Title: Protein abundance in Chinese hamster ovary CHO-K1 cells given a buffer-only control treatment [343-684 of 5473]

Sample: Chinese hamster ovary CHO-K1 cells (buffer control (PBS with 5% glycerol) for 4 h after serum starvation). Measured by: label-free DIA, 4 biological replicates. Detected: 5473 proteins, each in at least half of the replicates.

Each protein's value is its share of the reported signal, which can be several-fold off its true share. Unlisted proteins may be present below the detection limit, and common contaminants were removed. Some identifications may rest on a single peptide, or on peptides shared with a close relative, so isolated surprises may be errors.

rank	gene	protein	amount (%)
343	I79_002075	Heat shock protein 105 kDa	0.048
344	Eif5a	Eukaryotic translation initiation factor 5A	0.048
345	I79_002575	CAD protein	0.048
346	I79_004775	Synaptogyrin-2	0.048
347	Gdi2	Rab GDP dissociation inhibitor	0.048
348	I79_016134	Moesin	0.048
349	I79_023127	Prothymosin alpha	0.048
350	I79_006481	Sodium/potassium-transporting ATPase subunit alpha-2	0.048
351	I79_008802	26S proteasome regulatory subunit 7	0.048
352	I79_017439	Triosephosphate isomerase	0.047
353	I79_012661	Echinoderm microtubule-associated protein-like 2	0.047
354	I79_008337	Peroxiredoxin-2	0.047
355	Park7	protein deglycase	0.047
356	I79_003032	Caprin-1	0.047
357	I79_005053	Small nuclear ribonucleoprotein-associated protein	0.047
358	I79_014171	RNA helicase	0.046
359	I79_009199	Polypyrimidine tract-binding protein 1	0.046
360	Eif1	Eukaryotic translation initiation factor 1	0.046
361	I79_013268	leucyl aminopeptidase	0.046
362	I79_005333	Glutathione S-transferase LANCL1	0.046
363	I79_023340	4F2 cell-surface antigen heavy chain	0.046
364	H671_1g1638	Tropomyosin alpha-1 chain-like protein	0.046
365	I79_021309	Elongation factor 1-alpha 1	0.045
366	Kpna2	Importin subunit alpha	0.045
367	I79_015375	Plectin-1	0.045
368	Lrpprc	Leucine rich pentatricopeptide repeat containing	0.045
369	I79_002147	Eukaryotic peptide chain release factor GTP-binding subunit ERF3B	0.044
370	I79_013967	Translocon-associated protein subunit delta	0.044
371	Lman2	Lectin, mannose-binding 2	0.044
372	I79_025566	Microtubule-associated protein 6	0.044
373	I79_021541	Small ribosomal subunit protein eS17	0.044
374	I79_006860	Sodium/potassium-transporting ATPase subunit alpha	0.044
375	Ttll12	Tubulin tyrosine ligase-like family, member 12	0.043
376	RTCB	RNA-splicing ligase RtcB homolog	0.043
377	I79_019424	RNA-binding protein FUS	0.043
378	I79_014218	Septin-7	0.043
379	I79_002888	26S protease regulatory subunit 6A	0.043
380	H671_1g1639	Ras-related protein Rab-8A	0.043
381	Tmem43	Transmembrane protein 43	0.043
382	I79_016646	RuvB-like helicase	0.042
383	I79_004785	Septin-9	0.042
384	I79_003169	Reticulocalbin-1	0.042
385	Septin2	Septin-2	0.042
386	I79_013613	SWI/SNF-related matrix-associated actin-dependent regulator of chromatin subfamily A member 5	0.042
387	I79_009303	60S ribosomal protein L4	0.041
388	I79_007793	26S protease regulatory subunit 4	0.041
389	I79_000086	proline--tRNA ligase	0.041
390	I79_017809	26S proteasome non-ATPase regulatory subunit 2	0.041
391	Ssrp1	FACT complex subunit SSRP1	0.041
392	Ube2k	Ubiquitin-conjugating enzyme E2 K	0.04
393	Dstn	Destrin	0.04
394	Gart	Trifunctional purine biosynthetic protein adenosine-3	0.04
395	I79_010658	Prolyl 4-hydroxylase subunit alpha-1	0.04
396	I79_009142	Eukaryotic peptide chain release factor subunit 1	0.04
397	Rpl3	Large ribosomal subunit protein uL3	0.04
398	I79_010753	Alpha-actinin-4	0.04
399	I79_003128	Filamin-C	0.04
400	Iars1	isoleucine--tRNA ligase	0.039
401	Pcbp1	Poly(rC)-binding protein 1	0.039
402	I79_007796	Calmodulin	0.039
403	Erp29	Endoplasmic reticulum resident protein 29	0.039
404	Actr3	Actin-related protein 3	0.039
405	I79_018158	Glutathione S-transferase	0.039
406	I79_002801	Profilin-1	0.039
407	Fh	Fumarate hydratase, mitochondrial	0.039
408	I79_019368	Heterogeneous nuclear ribonucleoprotein D-like	0.039
409	I79_018572	Ran GTPase-activating protein 1	0.038
410	Psma4	Proteasome subunit alpha type	0.038
411	I79_011145	Splicing factor, arginine/serine-rich 3	0.038
412	Eif3g	Eukaryotic translation initiation factor 3 subunit G	0.038
413	Nop56	Nucleolar protein 56	0.038
414	Nop2	NOP2 nucleolar protein	0.038
415	I79_007550	Eukaryotic translation initiation factor 3 subunit E	0.038
416	I79_023522	Actin-related protein 2	0.038
417	Usp5	Ubiquitin carboxyl-terminal hydrolase	0.037
418	I79_011612	Glycylpeptide N-tetradecanoyltransferase 1	0.037
419	I79_021242	60S ribosomal protein L10	0.037
420	I79_025448	26S proteasome non-ATPase regulatory subunit 13	0.037
421	Hmox1	Heme oxygenase	0.037
422	APE	DNA repair nuclease/redox regulator APEX1	0.037
423	Ipo7	Importin-7	0.037
424	I79_005760	Serine/threonine-protein phosphatase	0.037
425	Flnb	Filamin, beta	0.037
426	I79_017225	DNA replication licensing factor MCM3	0.037
427	I79_022432	Serine/arginine repetitive matrix protein 2	0.037
428	ctsz	cathepsin X	0.037
429	I79_004417	Cytochrome c, somatic	0.036
430	I79_000735	Coatomer subunit beta'	0.036
431	I79_005965	Heterogeneous nuclear ribonucleoprotein G	0.036
432	Cdk1	Cell division control protein 2-like	0.036
433	I79_021801	Heat shock cognate 71 kDa protein	0.036
434	EIF3C	Eukaryotic translation initiation factor 3 subunit C	0.036
435	I79_019322	40S ribosomal protein S12	0.036
436	Acat1	Acetyl-CoA acetyltransferase, mitochondrial	0.036
437	I79_010001	40S ribosomal protein S24	0.036
438	Rbm39	RNA-binding protein 39	0.035
439	I79_006852	6-phosphofructokinase	0.035
440	I79_007392	ATP synthase F1 subunit alpha	0.035
441	Psmd14	26S proteasome non-ATPase regulatory subunit 14	0.035
442	Cap1	Adenylyl cyclase-associated protein	0.035
443	Hdac1	Histone deacetylase 1	0.035
444	Prps2	Ribose-phosphate pyrophosphokinase 2	0.035
445	I79_004283	P-type Ca(2+) transporter	0.035
446	Fkbp10	peptidylprolyl isomerase	0.035
447	I79_018906	Prostaglandin reductase 1	0.035
448	I79_002071	Solute carrier family 2, facilitated glucose transporter member 9	0.035
449	Abce1	ATP-binding cassette sub-family E member 1	0.035
450	I79_015621	eIF5-mimic protein 1	0.035
451	I79_006630	Guanine nucleotide-binding protein G(i) subunit alpha-2	0.035
452	I79_014182	Myosin-Ic	0.035
453	I79_019395	Proteasome subunit alpha type-5	0.035
454	EIF3D	Eukaryotic translation initiation factor 3 subunit D	0.035
455	LOC100754041	Coiled-coil-helix-coiled-coil-helix domain-containing protein 2	0.035
456	Rpl10a	Ribosomal protein	0.034
457	LOC100759487	Small ubiquitin-related modifier	0.034
458	I79_004399	Neural cell adhesion molecule 1	0.034
459	I79_011286	Microtubule-associated protein	0.034
460	Copa	Coatomer subunit alpha	0.034
461	I79_023949	Protein RCC2	0.034
462	Mcm4	DNA replication licensing factor MCM4	0.034
463	I79_022535	phosphoribosylaminoimidazole carboxylase	0.034
464	I79_000224	Adenine phosphoribosyltransferase	0.034
465	Ssb	Lupus La protein	0.034
466	I79_021040	Glucose-6-phosphate 1-dehydrogenase	0.034
467	I79_018864	Mitotic checkpoint protein BUB3	0.034
468	Actr1a	ARP1 actin-related protein 1A, centractin alpha	0.033
469	I79_026038	26S proteasome non-ATPase regulatory subunit 3	0.033
470	I79_004230	GMP synthase (glutamine-hydrolyzing)	0.033
471	Gfm1	Elongation factor G, mitochondrial	0.033
472	I79_017505	Laminin subunit beta-1	0.033
473	Eif3i	Eukaryotic translation initiation factor 3 subunit I	0.033
474	Ruvbl1	RuvB-like helicase	0.033
475	I79_015425	FACT complex subunit	0.033
476	I79_002464	Cell division protein kinase 6	0.033
477	I79_025923	Adenylate kinase 2, mitochondrial	0.033
478	Ilf3	Interleukin enhancer-binding factor 3	0.033
479	I79_003938	Lamin-L(I)	0.033
480	Rnh1	Ribonuclease inhibitor	0.033
481	H671_3g10061	Putative myosin light chain kinase 3	0.033
482	Psmb2	Proteasome subunit beta	0.033
483	I79_026115	Vesicle-fusing ATPase	0.032
484	Nolc1	Nucleolar and coiled-body phosphoprotein 1 isoform X1	0.032
485	Cdc37	Hsp90 co-chaperone Cdc37	0.032
486	I79_020214	Proteasome subunit alpha type	0.032
487	Gnb1	Guanine nucleotide binding protein (G protein), beta 1	0.032
488	Rsu1	Ras suppressor protein 1	0.032
489	I79_016799	60S ribosomal protein L10	0.032
490	Eftud2	116 kDa U5 small nuclear ribonucleoprotein component	0.032
491	I79_008315	26S protease regulatory subunit 8	0.032
492	Coro1b	Coronin	0.032
493	Snrpe	Small nuclear ribonucleoprotein E	0.032
494	Prdx5	Peroxiredoxin-5	0.032
495	I79_021290	Septin	0.032
496	DHFR	Dihydrofolate reductase	0.032
497	Psmd12	26S proteasome non-ATPase regulatory subunit 12	0.032
498	I79_013489	Citrate synthase	0.032
499	Tars1	threonine--tRNA ligase	0.032
500	I79_017721	RNA-binding protein with serine-rich domain 1	0.032
501	SARS1	Serine--tRNA ligase, cytoplasmic	0.032
502	I79_005704	Proteasome subunit beta	0.032
503	Rab14	Ras-related protein Rab-14	0.032
504	I79_017328	Purine nucleoside phosphorylase	0.032
505	Esd	S-formylglutathione hydrolase	0.031
506	I79_021170	Plastin-3	0.031
507	Ctps1	CTP synthase	0.031
508	I79_013398	Protein arginine N-methyltransferase 5	0.031
509	Pdap1	28 kDa heat- and acid-stable phosphoprotein	0.031
510	Ctsd	Cathepsin D	0.031
511	Psmd6	26S proteasome non-ATPase regulatory subunit 6	0.031
512	I79_003599	Chondroitin sulfate proteoglycan 4	0.031
513	I79_024025	NHP2-like protein 1	0.031
514	I79_002033	Alpha-2-macroglobulin receptor-associated protein	0.031
515	I79_014378	Prefoldin subunit 2	0.031
516	G3bp2	G3BP stress granule assembly factor 2	0.031
517	S100a10	Protein S100-A10	0.031
518	I79_009191	Basigin	0.031
519	Cdc42	Cell division control protein 42 homolog	0.031
520	I79_024482	Glutaredoxin-3	0.031
521	I79_008061	Interleukin enhancer-binding factor 2	0.031
522	Tardbp	TAR DNA binding protein	0.031
523	I79_002617	Dolichyl-diphosphooligosaccharide--protein glycosyltransferase subunit 2	0.031
524	LOC100766018	Histone H2A	0.031
525	I79_013165	ATP-binding cassette sub-family F member 1	0.031
526	Skp1	S-phase kinase-associated protein 1	0.031
527	Plaa	Phospholipase A-2-activating protein	0.031
528	I79_004830	Importin-9	0.031
529	Snrpd1	Small nuclear ribonucleoprotein Sm D1	0.03
530	I79_009507	Ubiquitin-conjugating enzyme E2 L3	0.03
531	Slc7a5	Large neutral amino acids transporter small subunit 1	0.03
532	Acp1	Low molecular weight phosphotyrosine protein phosphatase	0.03
533	I79_023113	Apoptosis inhibitor 5	0.03
534	I79_001865	Protein transport protein SEC23	0.03
535	I79_001034	Vitronectin	0.03
536	Myh10	Myosin, heavy polypeptide 10, non-muscle	0.03
537	I79_005005	Proliferating cell nuclear antigen	0.03
538	I79_015744	Annexin	0.03
539	I79_004663	Cytoplasmic dynein 1 heavy chain 1	0.03
540	Psmb5	Proteasome subunit beta	0.03
541	I79_009717	Hypoxanthine-guanine phosphoribosyltransferase	0.03
542	I79_007823	Sm protein F	0.03
543	I79_025070	S-(hydroxymethyl)glutathione dehydrogenase	0.029
544	I79_010472	Nuclear pore complex protein Nup93	0.029
545	I79_009344	ATP-dependent RNA helicase	0.029
546	Eif4b	Eukaryotic translation initiation factor 4B	0.029
547	Rcc1	Regulator of chromosome condensation	0.029
548	Pfdn6	Prefoldin subunit 6	0.029
549	LOC100759137	ribose-phosphate diphosphokinase	0.029
550	I79_021501	Caseinolytic peptidase B protein-like	0.029
551	I79_012879	S-adenosylmethionine synthase	0.029
552	I79_008099	tRNA (cytosine(34)-C(5))-methyltransferase	0.029
553	I79_002008	Serine/threonine-protein phosphatase	0.029
554	I79_021569	RNA helicase	0.029
555	H671_1g1349	RNA-binding protein 8A	0.029
556	Cttn	Cortactin	0.029
557	Ddb1	DNA damage-binding protein 1	0.029
558	Lyar	Cell growth-regulating nucleolar protein	0.029
559	I79_005480	U2 small nuclear ribonucleoprotein A	0.029
560	I79_018871	TAR DNA-binding protein 43	0.029
561	I79_010758	Ras and Rab interactor-like protein	0.028
562	Psmd7	26S proteasome non-ATPase regulatory subunit 7	0.028
563	I79_000642	Transferrin receptor protein 1	0.028
564	Psma2	Proteasome subunit alpha type	0.028
565	EIF3F	Eukaryotic translation initiation factor 3 subunit F	0.028
566	LOC100772005	ATPase family AAA domain-containing protein 3	0.028
567	I79_008476	protein disulfide-isomerase	0.028
568	I79_002584	protein-serine/threonine phosphatase	0.028
569	I79_006118	Alpha-1,4 glucan phosphorylase	0.028
570	I79_001831	Far upstream element-binding protein 1	0.028
571	I79_008549	Proteasome activator complex subunit 1	0.028
572	Dctn2	Dynactin subunit 2	0.028
573	Psmd9	26S proteasome non-ATPase regulatory subunit 9	0.028
574	Elp1	Elongator complex protein 1	0.028
575	I79_017258	ADP-ribosylhydrolase ARH1	0.028
576	I79_004260	Aldehyde dehydrogenase, mitochondrial	0.028
577	I79_004332	Heat shock 70 kDa protein 4	0.027
578	I79_009544	Laminin subunit gamma-1	0.027
579	I79_011666	14-3-3 protein beta/alpha	0.027
580	I79_001065	26S proteasome non-ATPase regulatory subunit 11	0.027
581	I79_016148	Eukaryotic translation initiation factor 4 gamma 2	0.027
582	I79_014328	Galactokinase	0.027
583	I79_025029	60S ribosomal protein L30	0.027
584	I79_022778	GCS light chain	0.027
585	I79_002708	phosphoribosylformylglycinamidine synthase	0.027
586	I79_001268	Histone acetyltransferase type B catalytic subunit	0.027
587	I79_005451	Annexin	0.027
588	I79_009418	Dihydrolipoamide acetyltransferase component of pyruvate dehydrogenase complex	0.027
589	I79_002227	Vesicle-associated membrane protein-associated protein B	0.027
590	I79_013208	Serine/threonine-protein kinase OSR1	0.027
591	I79_019480	Dolichyl-diphosphooligosaccharide--protein glycosyltransferase subunit STT3A	0.027
592	I79_005379	Tropomyosin alpha-1 chain	0.026
593	I79_016100	DnaJ homolog subfamily B member 11	0.026
594	I79_022973	Heat shock cognate 71 kDa protein	0.026
595	I79_001573	asparagine--tRNA ligase	0.026
596	I79_013522	Tetraspanin	0.026
597	I79_016370	Glutaredoxin-related protein 5	0.026
598	I79_001326	Protein DEK	0.026
599	Acot7	Cytosolic acyl coenzyme A thioester hydrolase	0.026
600	I79_004454	Programmed cell death 6-interacting protein	0.026
601	I79_009233	Small ribosomal subunit protein uS19	0.026
602	Cacybp	Calcyclin-binding protein	0.026
603	Khdrbs1	KH domain containing, RNA binding, signal transduction associated 1	0.026
604	I79_019105	26S protease regulatory subunit S10B	0.026
605	Pdha1	Pyruvate dehydrogenase E1 component subunit alpha	0.026
606	I79_017595	Splicing factor 3B subunit 2	0.026
607	I79_008888	Minor histocompatibility antigen H13	0.026
608	Plac8	Placenta-specific 8	0.025
609	I79_019036	Integrin alpha-5	0.025
610	Pgm2	Phosphoglucomutase-2	0.025
611	Wars1	Tryptophan--tRNA ligase, cytoplasmic	0.025
612	I79_014414	Small ribosomal subunit protein eS10	0.025
613	Ddx6	RNA helicase	0.025
614	I79_011713	Signal transducer and activator of transcription	0.025
615	EIF3L	Eukaryotic translation initiation factor 3 subunit L	0.025
616	I79_013473	Prostaglandin E synthase 3	0.025
617	Arpc2	Arp2/3 complex 34 kDa subunit	0.025
618	I79_018128	Calponin	0.025
619	Qars1	glutamine--tRNA ligase	0.025
620	Bag3	BAG family molecular chaperone regulator 3	0.025
621	H671_2g5856	PC4 and SFRS1-interacting protein	0.025
622	I79_001159	A-kinase anchor protein 12	0.025
623	I79_010854	MICOS complex subunit MIC60	0.025
624	Rab18	Ras-related protein Rab-18	0.025
625	Sord	Sorbitol dehydrogenase	0.024
626	H1-5	H1.5 linker histone, cluster member	0.024
627	I79_020939	Nodal modulator 1	0.024
628	I79_018880	DNA-binding protein A	0.024
629	H671_8g19416	Serine-threonine kinase receptor-associated protein	0.024
630	Tra2b	Transformer 2 beta	0.024
631	Magoh	Mago homolog, exon junction complex core component	0.024
632	Mars1	Methionine--tRNA ligase, cytoplasmic	0.024
633	Mapre1	Microtubule-associated protein RP/EB family member 1	0.024
634	I79_007540	NMDA receptor-regulated protein 1	0.024
635	I79_011990	Peptidyl-prolyl cis-trans isomerase	0.024
636	I79_013776	Coatomer subunit beta	0.024
637	Nifk	MKI67 FHA domain-interacting nucleolar phosphoprotein	0.024
638	I79_020086	EF-hand domain-containing protein D2	0.024
639	Snrnp70	U1 small nuclear ribonucleoprotein 70 kDa	0.024
640	I79_015487	Elongation factor 1-alpha 1	0.024
641	I79_005133	procollagen galactosyltransferase	0.023
642	LOC100760352	Serpin B6	0.023
643	H671_4g13040	Eukaryotic translation initiation factor 4H	0.023
644	I79_008542	Importin-4	0.023
645	I79_012389	26S protease regulatory subunit 6B	0.023
646	LOC100763702	40S ribosomal protein S26	0.023
647	I79_019736	ubiquitinyl hydrolase 1	0.023
648	I79_023000	FK506-binding protein 3	0.023
649	Rexo2	Oligoribonuclease, mitochondrial	0.023
650	I79_019082	Splicing factor 1	0.023
651	I79_007497	Microtubule-associated proteins 1A/1B light chain 3A	0.023
652	I79_013857	Thimet oligopeptidase	0.023
653	Scp2	Sterol carrier protein 2	0.023
654	I79_022493	40S ribosomal protein SA	0.023
655	I79_011108	14-3-3 protein eta	0.023
656	I79_011685	Ubiquitin-conjugating enzyme E2 C	0.023
657	I79_024092	Pre-mRNA-processing-splicing factor 8	0.023
658	S100a13	Protein S100-A13	0.023
659	I79_017129	TRAF family member-associated NF-kappa-B activator	0.023
660	I79_021140	Cytochrome b5	0.023
661	Dnpep	Aspartyl aminopeptidase	0.023
662	I79_017016	Epoxide hydrolase 1	0.023
663	I79_020488	Profilin	0.023
664	I79_007989	Farnesyl pyrophosphate synthase	0.023
665	Dlat	Acetyltransferase component of pyruvate dehydrogenase complex	0.023
666	Rps23	Small ribosomal subunit protein uS12	0.023
667	Dpp3	Dipeptidyl peptidase 3	0.023
668	I79_010752	Alpha-actinin-4	0.023
669	I79_015272	Superoxide dismutase	0.023
670	Pfkp	ATP-dependent 6-phosphofructokinase	0.022
671	Arhgap1	Rho GTPase-activating protein 1	0.022
672	I79_025823	Golgi SNAP receptor complex member 2	0.022
673	I79_003485	U5 small nuclear ribonucleoprotein 200 kDa helicase	0.022
674	Fosl1	Fos-like antigen 1	0.022
675	I79_014638	SUMO-activating enzyme subunit 2	0.022
676	I79_001814	Histone-lysine N-methyltransferase SUV39H2	0.022
677	I79_007819	Leukotriene A-4 hydrolase	0.022
678	Mesd	LRP chaperone MESD	0.022
679	I79_006897	Tyrosine--tRNA ligase	0.022
680	I79_004314	CAP-Gly domain-containing linker protein 1	0.022
681	Cnpy2	Canopy FGF signaling regulator 2	0.022
682	LOC100768894	60S ribosomal protein L32	0.022
683	Lbr	Delta(14)-sterol reductase LBR	0.022
684	LOC100760824	ATP synthase subunit gamma	0.022